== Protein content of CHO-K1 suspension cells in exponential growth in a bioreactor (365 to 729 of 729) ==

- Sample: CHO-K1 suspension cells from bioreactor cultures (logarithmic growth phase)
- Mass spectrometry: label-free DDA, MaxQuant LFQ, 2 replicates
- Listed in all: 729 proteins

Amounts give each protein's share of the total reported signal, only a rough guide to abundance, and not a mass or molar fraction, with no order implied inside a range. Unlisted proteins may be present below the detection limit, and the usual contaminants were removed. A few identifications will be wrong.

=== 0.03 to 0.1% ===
gene	protein_name
Arcn1	
Bag6	
Chordc1	Cysteine and histidine-rich domain-containing protein 1
Ctsd	Cathepsin D
Dnmt1	DNA (cytosine-5)-methyltransferase
Ebna1bp2	EBNA1 binding protein 2
Elp1	Elongator complex protein 1
Fhl1	
Gm10110	Polyadenylate-binding protein
Got1	Aspartate aminotransferase
H671_21221	Glucose-6-phosphate isomerase
H671_7g18220	Calnexin
Hgs	Hepatocyte growth factor-regulated tyrosine kinase substrate
Hnrnpdl	
I79_012084	Serine/arginine repetitive matrix protein 1
I79_012486	Phosphoglycerate kinase
I79_013121	Thioredoxin reductase 1, cytoplasmic
I79_013434	Endoplasmic reticulum resident protein ERp44
I79_013464	182 kDa tankyrase-1-binding protein
I79_013862	Lamin-B2
I79_016100	DnaJ homolog subfamily B member 11
I79_019241	Tapasin
I79_023761	Nucleosome assembly protein 1-like 4
I79_024025	NHP2-like protein 1
I79_024610	Protein transport protein Sec31A
LOC100750822	Cytochrome b-c1 complex subunit 2, mitochondrial
Mars1	Methionine--tRNA ligase, cytoplasmic
Mix23	Protein MIX23
Ndufa7	NADH dehydrogenase [ubiquinone] 1 alpha subcomplex subunit 7
Nedd8	Ubiquitin-like protein NEDD8
Nudcd2	
Pdia3	Protein disulfide-isomerase
Pdxdc1	Pyridoxal-dependent decarboxylase domain-containing protein 1
Psma6	Proteasome subunit alpha type
Rtraf	RNA transcription, translation and transport factor protein
Sf3b3	Splicing factor 3B subunit 3
Snx1	Sorting nexin-1
Sod2	Superoxide dismutase
Trmt112	
Tspan6	Tetraspanin
Ttll12	Tubulin tyrosine ligase-like family, member 12
Yars	Tyrosine--tRNA ligase

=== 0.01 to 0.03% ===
symbol	description
Acadl	Long-chain specific acyl-CoA dehydrogenase, mitochondrial
Adh5	S-(hydroxymethyl)glutathione dehydrogenase
Adss	Adenylosuccinate synthetase isozyme 2
Ahcyl2	Adenosylhomocysteinase
Aimp1	
Aldh2	
Anxa4	Annexin
Anxa6	Annexin
Api5	
Aspscr1	Tether containing UBX domain for GLUT4
Atp5pd	ATP synthase peripheral stalk subunit d, mitochondrial
Atp6v1b2	Vacuolar proton pump subunit B
Banf1	Barrier-to-autointegration factor
Carhsp1	Calcium-regulated heat-stable protein 1
Cct6a	T-complex protein 1 subunit zeta
Cd44	
Chchd3	Coiled-coil-helix-coiled-coil-helix domain containing 3
Clta	
Coro1b	Coronin
Cox6a1	Cytochrome c oxidase subunit 6A, mitochondrial
Cpne1	
Dcps	m7GpppX diphosphatase
Dctn2	Dynactin subunit 2
Ddx6	Probable ATP-dependent RNA helicase DDX6
Dhodh	Dihydroorotate dehydrogenase (quinone), mitochondrial
Dkc1	H/ACA ribonucleoprotein complex subunit DKC1
Dnpep	Aspartyl aminopeptidase
Dpysl2	Dihydropyrimidinase-related protein 2
Dstn	Destrin
Eif2s2	Eukaryotic translation initiation factor 2 subunit 2
EIF3D	Eukaryotic translation initiation factor 3 subunit D
Eif4e	
Eif5	
Esd	S-formylglutathione hydrolase
Farsa	Phenylalanine--tRNA ligase alpha subunit
Fermt2	
Fkbp10	peptidylprolyl isomerase
Fkbp11	peptidylprolyl isomerase
Gaa	Lysosomal alpha-glucosidase
Gart	Trifunctional purine biosynthetic protein adenosine-3
Glod4	Glyoxalase domain-containing protein 4
Gnb1	Guanine nucleotide binding protein (G protein), beta 1
Gpd2	Glycerol-3-phosphate dehydrogenase
H671_1g1151	Regulator of nonsense transcripts 1
H671_1g2631	Gamma-interferon-inducible lysosomal thiol reductase
H671_21527	Protein ETHE1
H671_2g5605	Brain acid soluble protein 1
H671_2g5647	Twinfilin-1
H671_2g5770	Prostaglandin reductase 1
H671_2g7362	Golgi-associated plant pathogenesis-related protein 1
H671_3g9128	SWI/SNF-related matrix-associated actin-dependent regulator
H671_3g9259	Pitrilysin metalloproteinase 1
H671_4g11460	High mobility group nucleosome-binding domain-containing protein 3
H671_4g12240	Malate dehydrogenase
H671_4g13398	Vitamin K-dependent protein S
H671_5g13885	Cytoplasmic dynein 1 heavy chain 1-like protein
Hadha	Trifunctional enzyme subunit alpha, mitochondrial
Hmgcr	3-hydroxy-3-methylglutaryl coenzyme A reductase
Hp1bp3	Heterochromatin protein 1-binding protein 3
Hsd17b10	3-hydroxyacyl-CoA dehydrogenase type-2
Hspb8	Heat shock protein beta-8
Huwe1	
I79_001268	Histone acetyltransferase type B catalytic subunit
I79_001340	Serine/threonine-protein kinase WNK2
I79_001511	Protein KIAA1967-like
I79_002708	Phosphoribosylformylglycinamidine synthase
I79_003120	RNA-binding protein 28
I79_003169	Reticulocalbin-3
I79_003696	Bcl-2-associated transcription factor 1
I79_003758	Huntingtin-interacting protein K
I79_003928	Sidoreflexin
I79_005097	Inositol-3-phosphate synthase 1
I79_005133	procollagen galactosyltransferase
I79_006097	Utrophin
I79_008337	Peroxiredoxin-2
I79_009544	Laminin subunit gamma-1
I79_010324	Malectin
I79_010649	E3 SUMO-protein ligase RanBP2
I79_011669	Mitochondrial import receptor subunit TOM34
I79_013736	Thioredoxin domain-containing protein 17
I79_013776	Coatomer subunit beta
I79_014850	Poly [ADP-ribose] polymerase
I79_015746	AP2-associated protein kinase 1
I79_016370	Glutaredoxin-related protein 5, mitochondrial
I79_016857	Small ribosomal subunit protein eS4
I79_017258	ADP-ribosylhydrolase ARH1
I79_017410	Prosaposin
I79_017600	U4/U6.U5 tri-snRNP-associated protein 1
I79_018150	NADH dehydrogenase [ubiquinone] iron-sulfur protein 8, mitochondrial
I79_018572	Ran GTPase-activating protein 1
I79_021853	Pre-mRNA-processing factor 40 homolog A
I79_021963	aldose reductase
I79_022285	Succinate dehydrogenase [ubiquinone] iron-sulfur subunit, mitochondrial
I79_022367	Nucleobindin-2
I79_022430	Elongin-B
I79_023004	Serrate RNA effector molecule homolog
I79_023237	Leucine-rich repeat-containing protein 47
I79_023952	UDP-N-acetylhexosamine pyrophosphorylase-like protein 1
I79_024719	NADH dehydrogenase [ubiquinone] iron-sulfur protein 6, mitochondrial
Iars1	Isoleucine--tRNA ligase, cytoplasmic
Ilf2	
Ilf3	Interleukin enhancer-binding factor 3
Ipo7	Importin-7
Lbr	Delta(14)-sterol reductase LBR
Lman1	
LOC100766941	RNA helicase
Lonp1	Lon protease homolog, mitochondrial
Lpl	Lipoprotein lipase
Matr3	
Mcm3	DNA helicase
Mrps27	Small ribosomal subunit protein mS27
MTAP	S-methyl-5'-thioadenosine phosphorylase
Mvd	Diphosphomevalonate decarboxylase
Nap1l1	
Ndufa8	NADH dehydrogenase [ubiquinone] 1 alpha subcomplex subunit 8
Nfs1	
Nop2	Nucleolar protein 1
Nop58	
Nploc4	
Nptn	
Nsun2	
Nup35	Nucleoporin NUP53
Pck2	Phosphoenolpyruvate carboxykinase [GTP], mitochondrial
Pcolce	Procollagen C-endopeptidase enhancer 1
Pfkl	
Phpt1	14 kDa phosphohistidine phosphatase
Plaa	Phospholipase A-2-activating protein
Poldip3	Polymerase delta-interacting protein 3
Ppat	Amidophosphoribosyltransferase
Psma2	Proteasome subunit alpha type
Psmb4	Proteasome subunit beta
Q8MHC2	MHC class I antigen Hm1-C4
Qars1	Glutamine--tRNA ligase
Rap1b	small monomeric GTPase
Rcc1	Regulator of chromosome condensation
Rnpep	
Rrm1	Ribonucleoside-diphosphate reductase
Rrp12	
Rrp9	U3 small nucleolar RNA-interacting protein 2
S100a13	Protein S100-A13
Sgta	Small glutamine-rich tetratricopeptide repeat-containing protein alpha
Slc25a3	
Slk	non-specific serine/threonine protein kinase
Snw1	SNW domain-containing protein 1
Sord	Sorbitol dehydrogenase
Srm	
Srp68	Signal recognition particle subunit SRP68
Srp72	Signal recognition particle subunit SRP72
Stub1	E3 ubiquitin-protein ligase CHIP
Stx12	Syntaxin-12
SUCLG2	Succinate--CoA ligase [GDP-forming] subunit beta, mitochondrial
Tgm2	Protein-glutamine gamma-glutamyltransferase 2
Thumpd1	THUMP domain-containing protein 1
Tnpo1	Transportin-1
Tyms	Thymidylate synthase
U2surp	
Uchl5	Ubiquitin carboxyl-terminal hydrolase
Wars1	Tryptophan--tRNA ligase, cytoplasmic
Wdr43	

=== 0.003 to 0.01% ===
symbol	description
Acot7	Cytosolic acyl coenzyme A thioester hydrolase
Ahsa1	Activator of 90 kDa heat shock protein ATPase homolog 1
Aip	AH receptor-interacting protein
Ak3	GTP:AMP phosphotransferase AK3, mitochondrial
Anxa11	Annexin
Arfgap2	ADP-ribosylation factor GTPase-activating protein 2
Bcas2	
Bid	BH3-interacting domain death agonist
Calm1	Calmodulin 1
Cd81	Tetraspanin
Cpt2	Carnitine O-palmitoyltransferase 2, mitochondrial
Csnk2a2	
Dlat	Acetyltransferase component of pyruvate dehydrogenase complex
Dnm2	
Dpp3	Dipeptidyl peptidase 3
Ecpas	Proteasome adapter and scaffold protein ECM29
Edc4	
EIF3L	Eukaryotic translation initiation factor 3 subunit L
Ftsj3	pre-rRNA processing protein FTSJ3
Gng10	Guanine nucleotide-binding protein subunit gamma
Gsr	glutathione-disulfide reductase
Gtpbp4	Nucleolar GTP-binding protein 1
H671_1g2329	Hydroxyacyl-coenzyme A dehydrogenase, mitochondrial
H671_1g2647	6-phosphogluconolactonase
H671_1g3074	Pyruvate dehydrogenase E1 component subunit beta
H671_2g6290	Aflatoxin B1 aldehyde reductase member 2
H671_3g9583	Liver carboxylesterase 1-like protein
H671_4g11939	procollagen-lysine 5-dioxygenase
H671_4g12379	Mitochondrial import receptor subunit TOM70
H671_4g13160	Low-density lipoprotein receptor
H671_4g13220	LIM domain-containing protein 1
H671_4g13390	Translational activator GCN1-like protein
H671_5g14782	Heat shock-related 70 kDa protein 2
H671_6g15493	Zinc finger CCCH domain-containing protein 15
I79_000224	Adenine phosphoribosyltransferase
I79_000928	Small ribosomal subunit protein uS7m
I79_001267	Calcium-binding mitochondrial carrier protein Aralar1
I79_001573	asparagine--tRNA ligase
I79_001963	Arginine--tRNA ligase, cytoplasmic
I79_002670	Cullin-associated NEDD8-dissociated protein 1
I79_004104	UDP-glucose:glycoprotein glucosyltransferase 1
I79_006047	inorganic diphosphatase
I79_008461	3-hydroxyisobutyrate dehydrogenase
I79_008542	Importin-4
I79_010495	Basement membrane-specific heparan sulfate proteoglycan core protein
I79_014182	Myosin-Ic
I79_014791	Large ribosomal subunit protein uL11
I79_017077	Acetoacetyl-CoA synthetase
I79_018828	ATP synthase subunit g, mitochondrial
I79_019605	Mannosyl-oligosaccharide glucosidase
I79_021722	Tripeptidyl-peptidase 1
I79_021774	Nuclear pore complex protein Nup214
I79_021884	Beta-glucuronidase
I79_022054	Far upstream element-binding protein 3
I79_023780	ADP-ribosylation factor-binding protein GGA2
I79_023832	Leucine-rich repeat flightless-interacting protein 1
I79_024482	Glutaredoxin-3
Idh3g	Isocitrate dehydrogenase
Lims1	
LOC113830638	UBX domain-containing protein 1
Lyar	Cell growth-regulating nucleolar protein
MAP2K1	Dual specificity mitogen-activated protein kinase kinase 1
Mccc2	Methylcrotonoyl-CoA carboxylase beta chain, mitochondrial
Mcm2	DNA helicase
Mcm4	DNA replication licensing factor MCM4
MCM7	DNA replication licensing factor MCM7
Metap1	Methionine aminopeptidase
Mlkl	Mixed lineage kinase domain-like
Mrpl40	Large ribosomal subunit protein mL40
Mvk	
Ndufb4	NADH dehydrogenase [ubiquinone] 1 beta subcomplex subunit 4
Ndufs3	NADH dehydrogenase [ubiquinone] iron-sulfur protein 3, mitochondrial
Ndufv1	NADH dehydrogenase [ubiquinone] flavoprotein 1, mitochondrial
Nifk	MKI67 FHA domain-interacting nucleolar phosphoprotein
Nup93	
P3h1	
Prdx3	Thioredoxin-dependent peroxide reductase, mitochondrial
Prdx5	Peroxiredoxin-5
Psmd13	26S proteasome non-ATPase regulatory subunit 13
Psmf1	Proteasome inhibitor PI31 subunit
Ptgfrn	
Pxdn	Peroxidasin
Rab5c	small monomeric GTPase
Rbm25	
Rfc3	
Rfc4	Replication factor C subunit 4
Sfxn3	Sidoreflexin
Sh3gl1	Endophilin-A2
Smc3	Structural maintenance of chromosomes protein
SRI	Sorcin
Stim1	Stromal interaction molecule 1
Tom1	Target of Myb protein 1
Tor1aip1	Torsin-1A-interacting protein 1
Trap1	Heat shock protein 75 kDa, mitochondrial
Ube2m	
Ubxn4	UBX domain-containing protein 4
Uqcrh	
Usp14	Ubiquitin carboxyl-terminal hydrolase
Vrk1	Serine/threonine-protein kinase VRK1
Vta1	Vacuolar protein sorting-associated protein VTA1 homolog
Xpnpep1	Xaa-Pro aminopeptidase 1

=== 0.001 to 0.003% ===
gene_name	description
Atp2a2	
Atp6v1a	V-type proton ATPase catalytic subunit A
Cope	
D2hgdh	D-2-hydroxyglutarate dehydrogenase, mitochondrial
Dek	
Elp3	Elongator complex protein 3
Eps8	Epidermal growth factor receptor kinase substrate 8
Farsb	Phenylalanine--tRNA ligase beta subunit
Gfm1	Elongation factor G, mitochondrial
Gnl1	
H671_21697	Alpha-actinin-1
H671_2g6905	NADH dehydrogenase [ubiquinone] flavoprotein 2, mitochondrial
H671_3g9498	Oxysterol-binding protein
H671_3g9863	Trans-2,3-enoyl-CoA reductase-like protein
H671_4g11732	MIR motif containing protein
H671_4g12677	ATP-dependent RNA helicase DHX30
H671_xg20290	Ubiquilin-2-like protein
I79_000753	Sodium/potassium-transporting ATPase subunit beta
I79_002546	Trifunctional enzyme subunit beta, mitochondrial
I79_003356	Aspartate--tRNA ligase, cytoplasmic
I79_006726	Protein quaking
I79_009555	Glutamine synthetase
I79_009597	NAD(P)H-hydrate epimerase
I79_010217	Protein FAM98B
I79_011094	Mitochondrial proton/calcium exchanger protein
I79_014328	Galactokinase
I79_015549	60S ribosomal protein L7
I79_018852	Amino acid transporter
I79_020042	Multifunctional fusion protein
I79_023266	Fumarylacetoacetase
I79_023986	Nuclear fragile X mental retardation-interacting protein 2
Lgmn	Legumain
Metap2	Methionine aminopeptidase 2
Mpp1	
Nampt	
Ndufb10	NADH dehydrogenase [ubiquinone] 1 beta subcomplex subunit 10
Nmt1	Glycylpeptide N-tetradecanoyltransferase
Oxct1	Succinyl-CoA:3-ketoacid-coenzyme A transferase
Rnaseh2a	Ribonuclease
Slc7a1	High affinity cationic amino acid transporter 1
Smarca4	Putative global transcription activator SNF2L4
Tinagl1	Tubulointerstitial nephritis antigen-like
Ubl4a	Ubiquitin-like protein 4A

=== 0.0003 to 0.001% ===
symbol	protein_name
Apex1	
Cpne3	Copine-3
Dnajb1	DnaJ heat shock protein family (Hsp40) member B1
Erc1	ELKS/RAB6-interacting/CAST family member 1
Gsn	
H2afy	Histone H2A
H671_4g12566	Cytochrome c oxidase subunit 5A, mitochondrial
I79_002244	Nucleoprotein TPR
I79_005199	Sec1 family domain-containing protein 1
I79_012300	Acyl-coenzyme A thioesterase 2, mitochondrial
I79_012801	Cytochrome c oxidase subunit 6B1
I79_015303	Ubiquitin carboxyl-terminal hydrolase 47
I79_023269	Isoamyl acetate-hydrolyzing esterase 1 homolog
Mmab	Corrinoid adenosyltransferase MMAB
Psmg1	Proteasome assembly chaperone 1
Utp20	Small subunit processome component 20-like

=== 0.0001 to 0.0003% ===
gene_name	protein_name
H671_4g11656	Translation initiation factor eIF2B subunit epsilon
I79_003051	COMM domain-containing protein 9
Mia3	
Prim1	DNA primase